VTE1, Tocopherol cyclase, chloroplastic, Arabidopsis thaliana [Q94FY7]

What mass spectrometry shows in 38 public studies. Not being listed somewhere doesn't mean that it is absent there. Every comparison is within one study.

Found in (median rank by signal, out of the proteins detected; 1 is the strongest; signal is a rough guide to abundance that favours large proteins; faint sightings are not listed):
seed  rank 350 of 1400 (3 studies, 130 to 350)
dry seed  rank 510 of 2800 (1 study)
shoot  rank 1400 of 4100 (2 studies, 1000 to 1800)
seedling  rank 1800 of 4800 (12 studies, middle half 1600 to 2300)
leaf  rank 1400 of 3100 (6 studies, 1100 to 2700)
leaf epidermis (Arabidopsis thaliana with Fusarium graminearum)  rank 2000 of 3600 (1 study)
whole plant  rank 2900 of 4600 (3 studies, 1600 to 6200)
rosette  rank 2900 of 4600 (2 studies, 2600 to 3300)

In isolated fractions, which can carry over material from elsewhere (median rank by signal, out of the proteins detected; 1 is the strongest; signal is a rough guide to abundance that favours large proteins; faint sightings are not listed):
seed, monosomes  rank 570 of 6300 (1 study)
shoot, thylakoids  rank 390 of 2600 (1 study)
leaf, thylakoid membranes  rank 300 of 1100 (1 study)
leaf, chloroplasts  rank 380 of 1400 (1 study)
seed, polysomes  rank 780 of 5300 (1 study)
chloroplasts  rank 870 of 3700 (1 study)

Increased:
seeds of Arabidopsis thaliana accession Cvi-0 vs seeds of Arabidopsis thaliana accession Col-0; Cvi-0 vs Col-0, imbibed seeds, monosomal fraction: 2.8x (n=3)
Arabidopsis thaliana cell suspension cultures; light-grown vs dark-grown: 4.6x (n=4)

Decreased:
leaves of mature rosette of Arabidopsis thaliana; ciaf1-1 mutant vs wild type Col-0: 1.3x (n=2)
roots of 11-day-old Arabidopsis thaliana seedlings; 10 mM KNO3 vs 1 mM KNO3, in anac mutant: 320x (n=3)
seeds of Arabidopsis thaliana Col-0; 48 h vs 26 h after imbibition: 1.9x (n=3)
rof1 rof2 double mutant Arabidopsis thaliana seedlings vs wild-type Arabidopsis thaliana seedlings; rof1 rof2 double mutant vs wild type, both after heat acclimation at 37 °C: 2.1x (n=3)
shoots of 14-day-old Arabidopsis thaliana seedlings grown on MS Gelzan plates; proUBQ10::sfGFP-MfnG (OMY-producing) vs wild type: 1.6x (n=3)